Schizosaccharomyces pombe SPAC922.03 (Probable 1-aminocyclopropane-1-carboxylate deaminase) [Q9URX3]

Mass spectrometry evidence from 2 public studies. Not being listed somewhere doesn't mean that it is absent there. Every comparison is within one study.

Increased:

phosphate-free medium for 4 h vs before starvation, in Schizosaccharomyces pombe whole-cell lysates: 8.9x
phosphate-free medium for 8 h vs before starvation, in Schizosaccharomyces pombe whole-cell lysates: 10x
phosphate-free medium for 12 h vs before starvation, in Schizosaccharomyces pombe whole-cell lysates: 10x
phosphate-free medium for 24 h vs before starvation, in Schizosaccharomyces pombe whole-cell lysates: 6.2x
phosphate starvation for 12 h vs phosphate-replete medium, in culture medium of Schizosaccharomyces pombe cells grown in defined synthetic medium for 12 h: 16x (n=3)